SMG1 (Serine/threonine-protein kinase SMG1) in Homo sapiens (entries 1 to 214 of 428)

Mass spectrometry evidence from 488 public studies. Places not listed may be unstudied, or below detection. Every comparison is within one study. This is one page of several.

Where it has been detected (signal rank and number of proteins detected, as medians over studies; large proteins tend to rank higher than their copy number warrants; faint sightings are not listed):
D283 Med cells; #490 of 9600 (1 study)
NCI-H929 cells; #570 of 8500 (1 study)
OCI-Ly1 cells; #610 of 7900 (1 study)
JJN-3 cells; #670 of 8400 (1 study)
K029A cells; #610 of 6600 (1 study)
THP-1 macrophages (Homo sapiens with Vaccinia virus); #720 of 7200 (1 study)
EBC-1 cells; #750 of 7100 (1 study)
Flp-In 293 cells; #800 of 7700 (1 study)
NALM-6 cells; #920 of 8100 (1 study)
HepaRG cells; #500 of 2400 (1 study)
iPSC-derived neuronal cells; #1000 of 7600 (1 study)
KBM-7 cells; #1100 of 7500 (1 study)
iPSC-derived neural cells; #1200 of 8300 (1 study)
embryoid bodies; #1200 of 7200 (1 study)
RC-K8 cells; #1200 of 7800 (1 study)
kidney tubular epithelial cells; #1300 of 9200 (1 study)
Ewing sarcoma cells; #1200 of 7300 (1 study)
A549 cells (Homo sapiens with Simian adenovirus Y25 with Severe acute respiratory syndrome coronavirus 2); #1100 of 6400 (1 study)
1321N1 cells; #1500 of 11000 (1 study)
HCCLM3 cells; #1200 of 5800 (1 study)
osteosarcoma cells; #1300 of 7100 (1 study)
THP-1 macrophages; #1100 of 5100 (4 studies, 440 to 3100)
iPSC-derived midbrain progenitor cells; #1300 of 6700 (1 study)
LM2 cells; #1400 of 7400 (1 study)
bone marrow mesenchymal stem cells; #1400 of 7100 (1 study)
NCI-H1568 cells; #1500 of 7200 (1 study)
fibroblasts (Homo sapiens with Murine respirovirus); #1500 of 7300 (1 study)
MEL202 R625G-DEG cells; #1600 of 7900 (1 study)
1BR3-hTERT cells; #1500 of 7400 (1 study)
embryonic stem cells; #1700 of 9000 (3 studies, 1300 to 4400)
HFFF2 cells (Homo sapiens with Human betaherpesvirus 5); #1500 of 6800 (1 study)
fibroblasts; #1500 of 6800 (5 studies, 750 to 4400)
A549-hACE2 cells (Homo sapiens with Severe acute respiratory syndrome coronavirus 2); #1500 of 6700 (1 study)
foreskin fibroblasts; #1600 of 7200 (1 study)
trophectoderm-like cells; #1700 of 8600 (1 study)
TIG-3 cells; #1500 of 6700 (1 study)
SK-MEL-28 cells; #2000 of 11000 (1 study)
A549-hACE2 cells; #1500 of 6700 (1 study)
SKOV3-IP1 cells; #1500 of 6300 (1 study)
giant cell tumor of bone cells; #1600 of 7000 (1 study)
T2 cells; #1300 of 4700 (1 study)
BJ-5ta cells; #1600 of 6400 (1 study)
osteoblasts; #1600 of 7100 (1 study)
cortical neurons; #910 of 2200 (1 study)
cultured breast cell line; #1600 of 6900 (1 study)
left atrium; #1400 of 5300 (1 study)
iPSC-derived dopaminergic neurons; #1900 of 8800 (1 study)
TEX cells; #1600 of 6800 (1 study)
SW1990 cells; #1700 of 7000 (1 study)
AsPC-1 cells; #1700 of 6700 (1 study)
GP2d cells; #1600 of 6200 (1 study)
head and neck squamous cell carcinoma tumor; #2000 of 9200 (1 study)
BT-549 cells; #1800 of 7200 (2 studies, 940 to 2700)
hTERT RPE-1 cells; #1900 of 7800 (2 studies, 1800 to 2000)
A-498 cells; #1900 of 7400 (1 study)
mesangial cells; #1800 of 6800 (1 study)
HFFF-TERT fibroblasts (Homo sapiens with Vaccinia virus); #1900 of 6900 (2 studies, 1500 to 2200)
HFFF-TERT fibroblasts; #1900 of 6900 (2 studies, 1500 to 2200)
Panc 10.05 cells; #1700 of 5500 (1 study)
HFFF-TERT fibroblasts (Homo sapiens with Human betaherpesvirus 5); #1900 of 7000 (2 studies, 1100 to 2700)
LS180 cells; #2400 of 11000 (1 study)
SNU-C5 cells (Homo sapiens with Escherichia coli); #2200 of 9100 (1 study)
HEK293 Flp-In cells; #2100 of 8400 (1 study)
mesenchymal stem cells; #1900 of 6900 (2 studies, 1400 to 2400)
WaGa cells (Homo sapiens with Merkel cell polyomavirus); #1500 of 4200 (1 study)
cultured cancer cells; #2200 of 8300 (1 study)
A549 cells (Homo sapiens with Influenza A virus); #2000 of 7100 (4 studies, 890 to 3500)
HPAC cells; #1900 of 6100 (1 study)
HFFF2 cells; #2000 of 6700 (1 study)
fibroblasts (Homo sapiens with human cytomegalovirus); #2000 of 6600 (1 study)
A549-ACE2 cells (Homo sapiens with Severe acute respiratory syndrome coronavirus 2); #1900 of 6000 (2 studies, 1700 to 2100)
C3A cells; #1400 of 3400 (1 study)
A549-ACE2 cells; #1900 of 6000 (2 studies, 1700 to 2200)
prefrontal cortex; #2300 of 8500 (1 study)
SUM159PT cells; #2000 of 6400 (3 studies, 1800 to 3300)
skeletal muscle; #1300 of 2700 (2 studies, 920 to 1700)
MO3.13 cells; #960 of 1400 (2 studies, 640 to 1300)
SNU-C5 cells; #2200 of 8000 (1 study)
H9 embryonic stem cells; #1700 of 4600 (1 study)
HaCaT cells (Homo sapiens with Human alphaherpesvirus 1); #1900 of 5800 (1 study)
OVCAR-8 cells; #2000 of 6300 (2 studies, 1900 to 2200)
adrenal gland; #1500 of 3600 (1 study)
MEG-01 cells; #2200 of 7400 (1 study)
ARPE-19 cells; #2400 of 8300 (1 study)
SaOS-2 cells; #2200 of 7000 (1 study)
A431 cells; #2400 of 8000 (2 studies, 2000 to 2700)
JeKo-1 cells; #2000 of 5500 (1 study)
glioblastoma cells; #2300 of 7200 (3 studies, 1800 to 5800)
KCNR cells; #2500 of 8700 (1 study)
T-REx-293 cells; #2600 of 8900 (1 study)
SNU-423 cells; #2200 of 6600 (1 study)
endometrium; #1700 of 4000 (1 study)
articular chondrocytes; #2400 of 7200 (1 study)
MDA-MB-231-LM2 cells; #2100 of 5600 (1 study)
SK-BR-3 cells; #1900 of 4400 (2 studies, 1800 to 1900)
HCT116 cells; #2300 of 6700 (18 studies, middle half 1800 to 3400)
iPSC-derived astrocytes (Homo sapiens with JC polyomavirus); #2400 of 7600 (1 study)
A549-ACE2 cells (Homo sapiens with Severe acute respiratory syndrome-related coronavirus); #2100 of 5700 (1 study)
Hep3B2.1-7 cells; #2300 of 6600 (1 study)
induced neurons; #2300 of 6700 (4 studies, 1200 to 4000)
GSC456 glioblastoma stem cells; #2400 of 7000 (1 study)
lentoid bodies; #2700 of 8700 (1 study)
A549 cells (Homo sapiens with Influenza B virus); #2100 of 5300 (1 study)
MCF7 and T47D cells; #2500 of 7400 (1 study)
LS1034 cells; #2600 of 7900 (1 study)
PANC-1 cells; #2500 of 7200 (4 studies, 1200 to 4100)
fibroblasts (Homo sapiens with Human betaherpesvirus 5); #2400 of 6900 (1 study)
HaCaT cells; #2700 of 8400 (3 studies, 2000 to 4200)
RKO cells; #2400 of 6500 (6 studies, 1700 to 2900)
KGN cells; #1900 of 4100 (1 study)
BT-20 cells; #2600 of 8100 (1 study)
MRC-5 cells (Homo sapiens with Simian adenovirus Y25 with Severe acute respiratory syndrome coronavirus 2); #2300 of 5900 (1 study)
glioma stem cells; #2800 of 8500 (2 studies, 2300 to 3200)
T47D cells; #2400 of 6200 (2 studies, 1900 to 2800)
Mast97 cells; #2800 of 8700 (1 study)
BLM cells; #2600 of 7700 (1 study)
MDA-MB-468 cells; #2500 of 6700 (3 studies, 1900 to 2900)
MRC-5 cells; #2400 of 5900 (1 study)
cervical squamous cell carcinoma cells; #2400 of 6300 (1 study)
iPSC-derived microglia; #2500 of 6500 (1 study)
U-87 MG cells; #2600 of 7400 (3 studies, 1000 to 3800)
OECM-1 cells; #2500 of 6700 (1 study)
low-grade serous ovarian cancer cells; #1800 of 3400 (1 study)
AML blasts; #2200 of 5000 (1 study)
lung; #3100 of 9800 (2 studies, 2600 to 3500)
MCF-7 cells; #2600 of 6700 (16 studies, middle half 1800 to 3700)
SK-MEL-2 cells; #2500 of 6600 (1 study)
LPS141 cells; #2600 of 6600 (1 study)
HUVEC-CS cells; #2400 of 5900 (1 study)
HT-1080 cells; #2900 of 8500 (2 studies, 2600 to 3200)
U2OS cells; #2600 of 6700 (11 studies, middle half 1800 to 4000)
right atrium; #2300 of 5300 (1 study)
white matter; #2600 of 6900 (1 study)
umbilical vein endothelial cells; #2400 of 5900 (3 studies, 1900 to 3900)
MAST109 cells; #3000 of 8700 (1 study)
midbrain organoids; #2100 of 4400 (2 studies, 1200 to 3000)
naive pluripotent stem cells; #2100 of 4300 (1 study)
HT-29 cells; #2900 of 8300 (4 studies, 1100 to 4700)
thyroid; #1500 of 2200 (1 study)
liver; #2500 of 6100 (5 studies, 840 to 3900)
MDA-MB-231 cells; #2600 of 6300 (12 studies, middle half 2200 to 2600)
MD55A3 cells; #2800 of 7700 (1 study)
cortical organoids; #2400 of 5500 (2 studies, 1700 to 3100)
high-grade glioma; #2200 of 4600 (1 study)
CD34+ hematopoietic stem/progenitor cells; #2700 of 7000 (1 study)
PSN1 cells; #3100 of 8900 (1 study)
RCC4 cells; #2600 of 6300 (1 study)
induced pluripotent stem cells; #2900 of 7700 (13 studies, middle half 2100 to 3900)
pleura; #2500 of 5500 (1 study)
Ramos cells; #2700 of 6600 (3 studies, 1100 to 3300)
A549 cells; #2900 of 7300 (18 studies, middle half 2200 to 3900)
iPS cells; #2200 of 4300 (3 studies, 2100 to 3700)
Jurkat cells; #2800 of 7100 (10 studies, middle half 2500 to 4000)
stem cell-derived cerebral organoids; #2500 of 5600 (1 study)
Hs 578T cells; #2500 of 5500 (1 study)
Ewing sarcoma xenograft tumors (Homo sapiens with Mus musculus); #2500 of 5600 (1 study)
HepG2 cells; #3000 of 7800 (12 studies, middle half 2400 to 3500)
SCaBER cells; #2500 of 5400 (1 study)
cancer cell lines; #2900 of 6900 (2 studies, 2600 to 3200)
HAP1 cells; #3000 of 7200 (8 studies, middle half 1300 to 3900)
sperm; #2300 of 4500 (2 studies, 1300 to 3300)
T24 cells; #3100 of 7700 (2 studies, 2300 to 3800)
A375R cells; #2600 of 5600 (1 study)
MKL-1 cells (Homo sapiens with Merkel cell polyomavirus); #2200 of 3900 (1 study)
MIA PaCa-2 cells; #2900 of 6800 (5 studies, 820 to 5200)
placenta barrier model; #3000 of 7000 (1 study)
heart left ventricle; #2600 of 5300 (2 studies, 960 to 4200)
cultured adipocytes; #2700 of 6000 (1 study)
cancer-associated fibroblasts; #2900 of 6700 (2 studies, 2300 to 3500)
cerebral organoids; #3100 of 7500 (3 studies, 2500 to 4000)
HEK293 cells; #3000 of 7200 (22 studies, middle half 2100 to 3900)
OE33 cells; #2400 of 4600 (2 studies, 2200 to 2600)
PEO1 cells; #2800 of 6300 (1 study)
293T cells (Homo sapiens with Severe acute respiratory syndrome coronavirus 2); #3100 of 7600 (1 study)
293T cells; #3100 of 7600 (1 study)
SK-MEL-147 cells; #3200 of 8000 (1 study)
choroid plexus organoids; #2900 of 6300 (1 study)
breast tumor; #3000 of 6700 (1 study)
GAMG cells; #3000 of 7000 (2 studies, 2900 to 3100)
A673 cells; #2800 of 5900 (2 studies, 2300 to 3300)
liver spheroids; #2800 of 5900 (1 study)
A549 cells (Homo sapiens with Human adenovirus C serotype 5); #2700 of 5600 (1 study)
retinal pigment epithelium; #3100 of 7100 (1 study)
liver sinusoidal endothelial cells; #3100 of 6800 (1 study)
NCI-H1975 cells; #3300 of 7900 (1 study)
MelJuSo cells; #3000 of 6700 (1 study)
prostate cancer cells; #3700 of 9600 (1 study)
SH-SY5Y cells; #3300 of 8000 (10 studies, middle half 2300 to 4300)
MOLT-4 cells; #2800 of 5600 (2 studies, 2400 to 3200)
RPMI-8226 cells; #2900 of 6200 (2 studies, 2800 to 3100)
U-937 cells; #2900 of 6100 (4 studies, 1400 to 4000)
DLD-1 cells; #3300 of 7800 (4 studies, 1500 to 3700)
dermal microvascular endothelial cells; #3100 of 6700 (2 studies, 1800 to 4400)
QBI-293 cells; #3100 of 7000 (1 study)
T-ALL cells; #3300 of 7500 (1 study)
KYSE-270 cells; #3400 of 8300 (1 study)
colorectal cancer organoids; #3000 of 6300 (2 studies, 2900 to 3100)
brain; #2900 of 5700 (2 studies, 2500 to 3200)
synovial membrane; #3200 of 7000 (1 study)
RS4;11 cells; #2900 of 5800 (1 study)
Calu-3 cells (Homo sapiens with Severe acute respiratory syndrome coronavirus 2); #3300 of 7400 (3 studies, 750 to 4600)
HL-60 cells; #2900 of 5800 (2 studies, 2400 to 3400)
NCI-H660 cells; #3700 of 9500 (1 study)
K562 cells; #3200 of 7000 (15 studies, middle half 2200 to 3800)
colon organoids; #2700 of 5100 (2 studies, 1500 to 3900)
Huh7 cells; #3600 of 8700 (4 studies, 2100 to 4400)
Caco-2 cells; #3200 of 7100 (2 studies, 2900 to 3600)
LNCaP AI cells; #3200 of 6700 (1 study)
SW620 cells; #3400 of 7900 (1 study)
ovarian clear cell carcinoma cells; #3000 of 6100 (1 study)
Huh7 cells (Homo sapiens with Severe acute respiratory syndrome coronavirus 2); #3400 of 7600 (1 study)
CD34+ bone marrow cells; #2500 of 4100 (1 study)
A375 cells; #3100 of 6200 (10 studies, middle half 1900 to 3600)
lymphoma cell lines; #3800 of 9100 (1 study)